Dgcr14 – Expressed sequence 2 embryonic lethal, isoform CRA_a, Mus musculus

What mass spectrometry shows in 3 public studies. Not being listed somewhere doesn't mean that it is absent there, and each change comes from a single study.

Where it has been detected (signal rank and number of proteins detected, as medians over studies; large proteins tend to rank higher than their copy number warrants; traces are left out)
* ML-1 cells  no. 3700 of 7000 (1 study)

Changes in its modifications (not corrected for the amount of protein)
* S395 phosphorylation (Q3UFM6): etoposide (0.5 µM, 4 h) vs untreated [mouse embryonic stem cells grown in SILAC medium]: 1.6-fold lower (n=2)
* S395 phosphorylation (UID92464): 0.1 Gy X-rays vs unirradiated, 24 h after irradiation [mouse IB10 embryonic stem cells]: 1.7-fold higher (n=6)
* T441 phosphorylation (Q3UFM6): etoposide (0.5 µM, 4 h) vs untreated [mouse embryonic stem cells grown in SILAC medium]: 2-fold lower (n=2)